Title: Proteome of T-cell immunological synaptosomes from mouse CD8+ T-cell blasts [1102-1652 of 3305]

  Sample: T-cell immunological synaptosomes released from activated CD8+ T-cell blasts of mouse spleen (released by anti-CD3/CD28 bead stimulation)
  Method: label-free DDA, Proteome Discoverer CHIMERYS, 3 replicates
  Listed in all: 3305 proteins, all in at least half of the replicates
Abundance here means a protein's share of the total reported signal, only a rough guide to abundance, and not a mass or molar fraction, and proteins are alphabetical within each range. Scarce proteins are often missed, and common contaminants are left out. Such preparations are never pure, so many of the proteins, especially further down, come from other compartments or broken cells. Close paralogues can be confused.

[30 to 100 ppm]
gene	usual_location
Aacs	cytoplasm and cytosol
Abt1	nucleus and nucleolus
Acadvl	mitochondrion
Acsl5	mitochondrion and endoplasmic reticulum
Adam17	cell membrane and secreted
Afdn	cell junction and adherens junction
Agps	peroxisome
Akr1a1	cytoplasm and cytosol
Aldh18a1	mitochondrion
Anp32b	nucleus
Ap1m1	Golgi and cytoplasmic vesicle
Aph1a	endoplasmic reticulum and Golgi
Arhgef7	cell junction and focal adhesion
Arl6ip5	endoplasmic reticulum and cell membrane
Arl8b	late endosome membrane and lysosome
Atp1b1	cell membrane and apical cell membrane
Atp5f1c	mitochondrion
Atp5po	mitochondrion
Atp8b2	cell membrane and endoplasmic reticulum
Baz1b	nucleus
Bcl11b	nucleus
Btla	cell membrane
Bub3	nucleus and chromosome
Cacybp	nucleus and cytoplasm
Cand2	nucleus
Capn1	cytoplasm and cell membrane
Capns1	cytoplasm and cell membrane
Cars1	cytoplasm
Casp8	cytoplasm and nucleus
Ccny	cell membrane
Cdc23	
Cdc42se1	cytoplasm and cytoskeleton
Cdk11b	
Cdk6	cytoplasm and nucleus
Chmp1b2	cytoplasm and cytosol
Chmp6	endomembrane system and endosome membrane
Ckap5	cytoplasm and cytoskeleton
Clint1	cytoplasm and perinuclear region
Clptm1	membrane
Clpx	mitochondrion
Cops3	cytoplasm and nucleus
Cops4	cytoplasm and nucleus
Coro2a	
Cox4i1	mitochondrion
Cpsf2	nucleus
Csnk2a1	nucleus
Csnk2b	nucleus
Cul1	
Cul5	nucleus
Dag1	secreted and extracellular space
Dcps	cytoplasm and nucleus
Dcun1d3	cell membrane and cytoplasm
Ddx19a	cytoplasm and nucleus
Dhrs4	peroxisome
Dhx15	nucleus and nucleolus
Dhx30	cytoplasm and mitochondrion
Dnajc3	endoplasmic reticulum
Drg1	nucleus and cytoplasm
Dtnb	cytoplasm and postsynaptic density
Eeig1	nucleus and cytoplasm
Eif1a	cytoplasm
Eif3d	cytoplasm
Eif3i	cytoplasm
Eif4b	
Eif4g2	
Eif5	cytoplasm
Elob	nucleus
Emc1	endoplasmic reticulum
Eml2	cytoplasm and cytoskeleton
Enah	cytoplasm and cytoskeleton
Eps15	cytoplasm and cell membrane
Evi2b	membrane
Exosc5	nucleus and nucleolus
Fam78a	
Far1	peroxisome
Fcsk	
Fibp	nucleus and endomembrane system
Fignl1	nucleus and cytoplasm
Fkbp1a	cytoplasm and cytosol
Fxyd5	cell membrane and basolateral cell membrane
Gatd3	mitochondrion
Gch1	cytoplasm and nucleus
Gfpt1	
Gimap9	
Glb1	lysosome
Glipr1	membrane
Glod4	mitochondrion
Gm2a	lysosome
Gmps	cytoplasm and cytosol
Gna11	cell membrane and cytoplasm
Gnl3	nucleus and nucleolus
Gpaa1	endoplasmic reticulum
Gpc1	cell membrane and endosome
Gpr18	cell membrane and cytoplasmic vesicle membrane
Grhpr	
H2-T23	membrane
H2bc26	nucleus and chromosome
Hdlbp	cytoplasm and nucleus
Hexb	lysosome and cytoplasmic vesicle
Hm13	endoplasmic reticulum and membrane
Hmbs	cytoplasm and cytosol
Hp1bp3	nucleus and chromosome
Hpcal1	membrane
Huwe1	cytoplasm and nucleus
Hvcn1	cell membrane and apical cell membrane
Il1rap	cell membrane and secreted
Imp3	nucleus and nucleolus
Irf8	nucleus and cytoplasm
Isy1	nucleus
Isyna1	cytoplasm
Itga5	cell membrane and cell junction
Itsn2	cytoplasm
Kif11	cytoplasm and cytoskeleton
Klhl6	
Lair1	cell membrane
Lbr	nucleus and cytoplasm
Lgals3	cytoplasm and nucleus
Lime1	cell membrane
Lrch3	cytoplasm
Lrrc8c	cell membrane and endoplasmic reticulum
Lypla1	cytoplasm and cell membrane
Map4k1	
Matr3	nucleus
Mcm4	nucleus and chromosome
Mcts1	cytoplasm
Me2	mitochondrion
Mical1	cytoplasm and cytoskeleton
Mpp1	cell membrane and cell projection
Mpp7	membrane and lateral cell membrane
Mta2	nucleus
Mtap	cytoplasm and nucleus
Mvp	cytoplasm and nucleus
Naa35	cytoplasm
Nampt	nucleus and cytoplasm
Nck1	cytoplasm and endoplasmic reticulum
Ndufa10	mitochondrion
Ndufa8	mitochondrion
Nfkb1	cytoplasm and nucleus
Niban2	cytoplasm and cytosol
Nol6	nucleus and nucleolus
Nop58	nucleus and nucleolus
Npepps	cytoplasm and cytosol
Nras	cell membrane and Golgi
Nsd1	nucleus and chromosome
Nsdhl	endoplasmic reticulum and lipid droplet
Nub1	nucleus
Nup210	nucleus and nuclear pore complex
Ogdh	mitochondrion and nucleus
Otub1	cytoplasm
Oxsr1	cytoplasm
P2rx7	cell membrane
Pacc1	cell membrane
Parp14	nucleus and cytoplasm
Parvg	cell junction and focal adhesion
Pdia6	endoplasmic reticulum and cell membrane
Pef1	cytoplasm and endoplasmic reticulum
Phip	nucleus
Pi4k2b	cytoplasm and cytosol
Pigt	endoplasmic reticulum
Pik3r1	
Pitpna	cytoplasm and nucleus
Pkn1	cytoplasm and nucleus
Plcb3	cytoplasm and membrane
Plscr3	mitochondrion and nucleus
Pmm2	cytoplasm
Pno1	nucleus and nucleolus
Ppat	
Ppih	nucleus and cytoplasm
Ppp1cb	cytoplasm and nucleus
Ppp1r16b	cell membrane and nucleus
Prim2	
Prkar1a	cell membrane
Prkca	cytoplasm and cell membrane
Prkcb	cytoplasm and nucleus
Prkcsh	endoplasmic reticulum
Prmt1	nucleus and nucleoplasm
Prrc2a	cytoplasm and nucleus
Psmb10	cytoplasm and nucleus
Psmb4	cytoplasm and nucleus
Psmc1	cytoplasm and nucleus
Psmc4	cytoplasm and nucleus
Ptk2b	cytoplasm and perinuclear region
Pxn	cytoplasm and cytoskeleton
Pycr3	cytoplasm
Pygl	cytoplasm and cytosol
Rab18	endoplasmic reticulum and Golgi
Rab22a	endosome membrane and cell membrane
Rcc2	nucleus and nucleolus
Rel	nucleus
Rexo2	mitochondrion and cytoplasm
Rhoh	cytoplasm and cell membrane
Rictor	cell membrane and endoplasmic reticulum
Rif1	nucleus and chromosome
Ripk3	cytoplasm and cytosol
Rnf213	cytoplasm and cytosol
Rnps1	nucleus and cytoplasm
Rpa1	nucleus and pml body
Rpl22l1	
Rps12	nucleus and nucleolus
Rps17	cytoplasm and nucleus
Rps19	cytoplasm and nucleus
Rps24	cytoplasm and nucleus
Rps6ka1	nucleus and cytoplasm
Rrs1	nucleus and nucleolus
Rtcb	nucleus and cytoplasm
RTRAF	nucleus and cytoplasm
Ruvbl1	nucleus and nucleoplasm
S100a11	cytoplasm and nucleus
Sap18	nucleus and cytoplasm
Scd2	endoplasmic reticulum and microsome membrane
Scrib	cell membrane and cell junction
Sec22b	endoplasmic reticulum and Golgi
Sec23b	cytoplasmic vesicle and copii-coated vesicle membrane
Sell	cell membrane
Serinc1	endoplasmic reticulum
Serpinb6	cytoplasm
Sf3b1	nucleus
Sgta	cytoplasm and nucleus
Sh3kbp1	cytoplasm and cytoskeleton
Shmt1	cytoplasm
Shoc2	cytoplasm and nucleus
Sla2	cytoplasm and cell membrane
Slc19a1	cell membrane and apical cell membrane
Slc20a1	cell membrane
Slc25a4	mitochondrion and membrane
Slc25a40	mitochondrion
Slc29a2	apical cell membrane and basolateral cell membrane
Slc31a1	cell membrane and early endosome membrane
Slc7a6	cell membrane
Smarcd2	nucleus
Smc3	nucleus and chromosome
Smc6	nucleus and chromosome
Snrnp70	nucleus and nucleoplasm
Snrpb	cytoplasm and cytosol
Sntb1	cell membrane and sarcolemma
Spc25	nucleus and chromosome
Spcs2	endoplasmic reticulum
Sppl2a	late endosome membrane and lysosome
Srbd1	
Srp9	cytoplasm
Srsf2	nucleus and nucleoplasm
Srsf5	nucleus
Ssrp1	nucleus and chromosome
St13	cytoplasm
Strap	cytoplasm and nucleus
Supt16h	nucleus and chromosome
Sypl1	cytoplasmic vesicle membrane and melanosome
Tap1	endoplasmic reticulum
Tardbp	nucleus and cytoplasm
Tbcd	cell junction and tight junction
Tecr	endoplasmic reticulum
Tmem106b	late endosome membrane and lysosome
Tmem134	membrane and cytoplasm
Tnfrsf1b	membrane
Tnfsf11	cell membrane and cytoplasm
Tnip1	cytoplasm and nucleus
Tpm4	cytoplasm and cytoskeleton
Tpr	nucleus and nuclear pore complex
Tra2b	nucleus
Traf1	cytoplasm
Trim28	nucleus
Tuba4a	cytoplasm and cytoskeleton
Tubb4b	cytoplasm and cytoskeleton
Txnl1	cytoplasm and nucleus
U2af2	nucleus
Uap1	cytoplasm and cytosol
Ube2i	nucleus and cytoplasm
Ube2k	cytoplasm
Ugp2	cytoplasm
Umps	
Unc13d	cytoplasm and membrane
Unc45a	cytoplasm and perinuclear region
Uqcrc2	mitochondrion
Usp5	cytoplasm and stress granule
Usp7	nucleus and cytoplasm
Vamp2	cytoplasmic vesicle and secretory vesicle
Vamp8	lysosome and late endosome membrane
Vps26b	cytoplasm and membrane
Wdr18	nucleus and nucleolus
Wdr48	nucleus and cytoplasm
Xrcc5	nucleus and nucleolus
Yes1	cell membrane and cytoplasm
Yme1l1	mitochondrion

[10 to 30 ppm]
gene	usual_location
Aarsd1	cytoplasm
Abca7	cell membrane and Golgi
Abcc4	basolateral cell membrane and apical cell membrane
Acad9	mitochondrion
Acat2	cytoplasm and cytosol
Adam9	cell membrane
Adprh	
Aimp2	cytoplasm and cytosol
Aip	cytoplasm
Aldh7a1	cytoplasm and cytosol
Ampd2	
Ankfy1	cytoplasm and endosome membrane
Ankrd44	
Anxa1	nucleus and cytoplasm
Ap1g1	Golgi and cytoplasmic vesicle
Ap2s1	cell membrane and membrane
Arhgap15	cytoplasm and membrane
Arhgef6	cell projection and lamellipodium
Arsb	lysosome and cell surface
Ascc3	nucleus and cytoplasm
Atp10a	cell membrane and endoplasmic reticulum
Atp13a3	recycling endosome membrane and early endosome membrane
Atp5pd	mitochondrion
Bax	mitochondrion and cytoplasm
Bcat1	cytoplasm
Bicd2	Golgi and cytoplasm
Blvra	cytoplasm and cytosol
Brd4	nucleus and chromosome
Btf3	cytoplasm and nucleus
Bysl	cytoplasm and nucleus
Capn5	
Capn7	nucleus
Caprin1	cytoplasm and cytoplasmic ribonucleoprotein granule
Caskin2	cytoplasm
Cat	peroxisome
Cbfb	nucleus
Ccar1	cytoplasm and perinuclear region
Ccr2	cell membrane
Ccr4	cell membrane
Cd160	cell membrane and secreted
Cd27	cell membrane
Cd38	membrane
Cdk17	
Chd1l	nucleus and chromosome
Chd4	nucleus and cytoplasm
Ckb	cytoplasm and cytosol
Clta	cytoplasmic vesicle membrane and membrane
Cmpk1	nucleus and cytoplasm
Cmtm7	membrane
Cnot1	cytoplasm and p-body
Cnot11	cytoplasm and nucleus
Crip1	
Crlf2	cell membrane and secreted
Csnk1a1	cytoplasm and cytoskeleton
Csnk1g3	cytoplasm
Cstf3	nucleus
Ctps1	cytoplasm and cytosol
Ctsw	endoplasmic reticulum
Cwc22	nucleus
Cyfip1	cytoplasm and perinuclear region
Cyth1	cell membrane and cytoplasm
Ddx18	nucleus and nucleolus
Ddx6	cytoplasm and p-body
Diaph3	cytoplasm and nucleus
Dicer1	cytoplasm
Dld	mitochondrion and nucleus
Dnajc5	cytoplasm and cytosol
Edc4	cytoplasm and p-body
Eed	nucleus and chromosome
Eif2a	
Eif3f	cytoplasm
Eif4a2	
Elavl1	cytoplasm and nucleus
Eloc	nucleus
Erp44	endoplasmic reticulum
Exoc3	cytoplasm and perinuclear region
Exoc6	cytoplasm and perinuclear region
F2rl3	cell membrane
Fam107b	
Fam3c	secreted and cytoplasmic vesicle
Fen1	nucleus and nucleolus
Fgl2	secreted
Fkbp3	nucleus
Flii	nucleus and cytoplasm
Fmnl3	cytoplasm and cell membrane
Foxk1	nucleus and cytoplasm
Frmd8	cytoplasm and cytosol
Fth1	cytoplasm and cytoplasmic vesicle
Galnt1	Golgi and secreted
Gatad2b	nucleus and chromosome
Gbp2	cytoplasmic vesicle membrane and Golgi
Gbp5	cytoplasmic vesicle membrane and Golgi
Gbp7	cytoplasmic vesicle membrane
Gnl2	nucleus and nucleolus
Gnpda1	cytoplasm
Gpr132	cell membrane
Gpr55	cell membrane
Gpr68	cell membrane
Gps1	cytoplasm and nucleus
Gpsm3	cytoplasm
Gtf2f2	nucleus
Gtf2i	cytoplasm and nucleus
Gzmc	cytolytic granule
Hbs1l	cytoplasm
Hcfc1	nucleus and cytoplasm
Hectd1	
Hk1	mitochondrion and cytoplasm
Hmgb2	nucleus and chromosome
Hnrnpab	nucleus and cytoplasm
Hnrnpul1	nucleus
Hspa14	cytoplasm and cytosol
Hsph1	cytoplasm and nucleus
Ifnar2	cell membrane and secreted
Ikbkb	cytoplasm and nucleus
Il10rb	membrane
Il18r1	membrane
Ilf3	nucleus and nucleolus
Impa1	cytoplasm
Ipo11	cytoplasm and nucleus
Itm2b	Golgi and cell membrane
Lamp2	lysosome and endosome membrane
Lig1	nucleus
Lilrb4a	cell membrane
Lnpk	endoplasmic reticulum
Lrpprc	mitochondrion and nucleus
Lrrc20	
Lrrc59	microsome membrane and endoplasmic reticulum
Man2b1	lysosome
Map2k1	cytoplasm and cytoskeleton
Mapk3	cytoplasm and nucleus
Marcks	cell membrane and cytoplasm
Memo1	
Mitd1	late endosome membrane and midbody
Mlkl	cytoplasm and cell membrane
Mlycd	cytoplasm and mitochondrion
Mms19	nucleus and cytoplasm
Mocs1	
Mri1	cytoplasm and nucleus
Mrm1	mitochondrion
Mtco2	mitochondrion
Mtr	cytoplasm
Mtrex	nucleus and nucleoplasm
Mycbp2	nucleus and cell projection
Myh14	
Myo5b	cytoplasm
Napg	membrane and Golgi
Ncaph	nucleus and cytoplasm
Ndufa13	mitochondrion and nucleus
Nf2	cell membrane and cell projection
Nif3l1	cytoplasm and nucleus
Npc1	late endosome membrane and lysosome
Nt5c3b	cytoplasm
Nubp1	cytoplasm and nucleus
Nudcd2	chromosome and centromere
Nudt5	nucleus
Oard1	nucleus and nucleoplasm
Otulin	cytoplasm
P2ry10	cell membrane
Pacs1	Golgi
Panx1	cell membrane and endoplasmic reticulum
Pcnt	cytoplasm and cytoskeleton
Pdha1	mitochondrion
Pdlim1	cytoplasm and cytoskeleton
Pebp1	cytoplasm
Pfdn6	
Pfkl	cytoplasm
Piezo1	endoplasmic reticulum and cell membrane
Pik3cd	cytoplasm
Pkn2	cytoplasm and nucleus
Plcg1	cell projection and lamellipodium
Plcg2	membrane raft
Plxna1	cell membrane
Pold1	nucleus
Ppp2r1b	
Ppp5c	nucleus and cytoplasm
Ppp6c	mitochondrion and cytoplasm
Prdx3	mitochondrion and cytoplasm
Prkaa1	cytoplasm and nucleus
Prkag1	
Prkch	cytoplasm
Psip1	nucleus
Psmb3	cytoplasm and nucleus
Psmb6	cytoplasm and nucleus
Psmb7	cytoplasm and nucleus
Psmb8	cytoplasm and nucleus
Ptgfrn	endoplasmic reticulum and Golgi
Ptpa	cytoplasm and nucleus
Ptprj	cell membrane and cell projection
Pwp2	nucleus and nucleolus
Qars1	cytoplasm and cytosol
Qdpr	
Rab27a	membrane and melanosome
Rab5a	cell membrane and early endosome membrane
Rab6a	Golgi and cytoplasmic vesicle
Rad50	nucleus and chromosome
Ranbp2	nucleus and nuclear pore complex
Rap1gds1	cytoplasm and cytosol
Rars2	mitochondrion
Rbm45	cytoplasm and nucleus
Rela	nucleus and cytoplasm
Rin3	cytoplasm and cytoplasmic vesicle
Rtn4	endoplasmic reticulum and cell membrane
S100a6	nucleus and cytoplasm
S1pr4	cell membrane
Sae1	nucleus
Sar1b	endoplasmic reticulum and Golgi
Sbds	cytoplasm and nucleus
Sbno1	nucleus
Scamp3	membrane
Selenbp1	nucleus and cytoplasm
Selenot	endoplasmic reticulum
Set	cytoplasm and cytosol
Sfxn1	mitochondrion
Sh2d3c	cytoplasm and cell membrane
Sigirr	membrane
Skp1	
Sla	cytoplasm and endosome
Slc11a2	Golgi and early endosome membrane
Slc12a4	cell membrane
Slc25a12	mitochondrion
Slc6a9	cell membrane
Slk	cytoplasm
Snrpa1	nucleus
Sptlc1	endoplasmic reticulum
Srm	
Srp68	cytoplasm and nucleus
Ssr1	endoplasmic reticulum
Stambp	nucleus and membrane
Stk4	cytoplasm and nucleus
Stx11	membrane and Golgi
Sytl2	melanosome membrane and cell membrane
Tbcb	cytoplasm and cytoskeleton
Tbl2	
Tbxa2r	cell membrane
Tgm2	cytoplasm and cytosol
Thg1l	cytoplasm and mitochondrion
Tlr1	cell membrane and cytoplasmic vesicle
Tm9sf2	endosome membrane and Golgi
Tnfaip8l2	cytoplasm and nucleus
Tnfrsf10b	membrane
Tnpo1	cytoplasm and nucleus
Trappc3	Golgi and endoplasmic reticulum
Treml2	cell membrane
Trmt11	cytoplasm
Ttll12	cytoplasm and midbody
Ttyh3	cell membrane
Tufm	mitochondrion
Txnip	cytoplasm
U2af1	nucleus
Uba6	
Ubc	cytoplasm and nucleus
Ube2c	
Ube2d2	
Uggt1	endoplasmic reticulum
Upf2	cytoplasm and perinuclear region
Uqcrfs1	mitochondrion
Uso1	cytoplasm and cytosol
Usp14	cytoplasm and cell membrane
Vamp7	cytoplasmic vesicle and secretory vesicle membrane
Vdac3	mitochondrion and membrane
Vps25	cytoplasm and endosome membrane
Vps4a	late endosome membrane and midbody
Vta1	cytoplasm and endosome membrane
Wars1	cytoplasm
Wdr43	nucleus and nucleolus
Wdr74	nucleus and nucleolus
Wdr75	nucleus and nucleolus
Xpo7	cytoplasm and nucleus